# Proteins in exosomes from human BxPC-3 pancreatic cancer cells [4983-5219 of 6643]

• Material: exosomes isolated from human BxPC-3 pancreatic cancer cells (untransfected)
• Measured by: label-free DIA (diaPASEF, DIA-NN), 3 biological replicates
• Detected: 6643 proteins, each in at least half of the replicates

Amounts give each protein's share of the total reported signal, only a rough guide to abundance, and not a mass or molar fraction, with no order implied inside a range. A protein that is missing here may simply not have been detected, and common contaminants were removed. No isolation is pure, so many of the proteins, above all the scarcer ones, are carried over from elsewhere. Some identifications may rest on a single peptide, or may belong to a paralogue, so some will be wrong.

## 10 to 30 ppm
• AAGAB
• ABCG2
• ACAD8
• AKAP9
• ALOX5
• ANGEL2
• APOBR
• APOL2
• ATAD2B
• AURKA
• BAG1
• BDH1
• BIN3
• BLTP3A
• BNC2
• BORCS5
• BPI
• BRAF
• BTD
• C12orf57
• C17orf75
• C3orf80
• C8orf82
• CABLES2
• CASK
• CASP2
• CCDC86
• CCNB1
• CD14
• CD300A
• CEBPB
• CEP85
• CHCHD4
• CHM
• CHML
• CHMP6
• CHPF2
• CLCN3
• CNOT2
• CNOT8
• COLEC12
• COMMD2
• CRBN
• CRYAB
• CTNNB1
• DAAM1
• DDHD2
• DECR2
• DEPTOR
• DHRS11
• DHRS7B
• DHTKD1
• DHX33
• DNAJB2
• DNASE1L1
• DOCK1
• DPH1
• DVL2
• EARS2
• EBP
• EHBP1
• ELMOD2
• ELP4
• EMP3
• ENOSF1
• EP300
• ERAL1
• ETFDH
• EXOC6B
• FAM120B
• FBXO30
• FBXO7
• FIG4
• FOCAD
• FXN
• FXR2
• GABPA
• GATAD2A
• GGACT
• GINM1
• GINS3
• GIPC3
• GLE1
• GNAI1
• GOLGA8Q
• GTF2H4
• GXYLT1
• HEATR5A
• HMGN1
• HMMR
• ICMT
• IER3IP1
• IFIT2
• IFIT5
• IGBP1
• IGFBP4
• IKBIP
• IKBKE
• IKZF2
• INTS12
• IRF3
• KANK2
• KCTD5
• KDM2A
• KIF21A
• LFNG
• LGMN
• LIMD1
• LIPE
• LMF2
• LMO7
• LRRC1
• MAP2K4
• MARCHF5
• MARVELD1
• MAST3
• MGRN1
• MIA2
• MIX23
• MME
• MMP8
• MNS1
• MOB3A
• MRGBP
• MRPL38
• MRPL48
• MRPS25
• MRPS26
• MTMR1
• MTMR12
• MYLK
• NADSYN1
• NAXD
• NCAPG2
• NCKIPSD
• NDEL1
• NDUFA7
• NDUFS5
• NELFA
• NFX1
• NMB
• NMNAT1
• NOP9
• NTHL1
• OASL
• ODR4
• OIT3
• OSBPL5
• PCOLCE2
• PCSK5
• PEX5
• PIGG
• PLCB4
• PLIN4
• PLSCR3
• POLR1G
• POMGNT1
• PPP4R3B
• PTPRS
• QRSL1
• RAB20
• RAG2
• RALGAPB
• RARS2
• RB1CC1
• REPIN1
• RGCC
• RGL2
• RGS19
• RHBDF1
• RIOX2
• RNF214
• RRP1B
• SDHD
• SERPINI1
• SFT2D3
• SHOC2
• SLC12A4
• SLC7A2
• SLCO4A1
• SLMAP
• SMAP1
• SMURF1
• SMYD3
• SNX19
• SPATS2
• SPRY2
• SPTLC2
• ST3GAL4
• STARD3
• STAU1
• STK25
• TAPBPL
• TBC1D24
• TCF25
• TGFBRAP1
• TJAP1
• TMA16
• TMEM201
• TMEM214
• TMEM222
• TMEM263
• TMEM9B
• TNPO2
• TOR3A
• TPM2
• TPMT
• TRAF3
• TRIM24
• TRIP4
• TTC27
• TTC4
• TUBGCP4
• UBAP2
• UPP1
• URI1
• USF1
• USP3
• UTP20
• VANGL1
• VANGL2
• VCPKMT
• VEGFA
• VMP1
• VNN2
• VPS33B
• VSIR
• WDR45
• WDR59
• WDTC1
• XIAP
• XIRP2
• XRCC4
• YEATS4
• YTHDF3
• ZBTB22
• ZC3HC1